**Gallus gallus HMGN1 (High mobility group nucleosome binding domain 1) [A0A8V0YDY2]**

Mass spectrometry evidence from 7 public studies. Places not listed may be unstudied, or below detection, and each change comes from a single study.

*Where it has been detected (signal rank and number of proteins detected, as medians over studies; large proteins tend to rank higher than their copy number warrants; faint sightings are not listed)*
• embryonic fibroblasts: no. 700 of 2300 (1 study)
• liver: no. 2100 of 5300 (1 study)
• DT40 cells: no. 2000 of 4100 (1 study)
• chondrogenic micromass culture: no. 2800 of 5900 (1 study)
• brain: no. 2900 of 6300 (1 study)

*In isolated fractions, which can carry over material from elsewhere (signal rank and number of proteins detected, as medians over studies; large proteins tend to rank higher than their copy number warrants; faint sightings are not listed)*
• DT40 cells, chromatin: no. 230 of 4200 (1 study)

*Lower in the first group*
• chondrogenic micromass cultures from chicken embryonic limb bud chondroprogenitor cells; day 15 vs day 1 of chondrogenic culture: 3.2-fold (n=3)

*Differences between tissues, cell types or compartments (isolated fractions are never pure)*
• Gallus gallus embryo cells; migrasomes (collagen) vs cell body: 4-fold lower (n=3)
• Gallus gallus embryo cells; migrasomes (trypsin) vs cell body: 4.2-fold lower (n=2)

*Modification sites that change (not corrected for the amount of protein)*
• S4 phosphorylation (F1P0C0): chicken embryos (blastoderm); 4 h incubation at 37.8 °C vs diapause: 1.4-fold lower (n=3)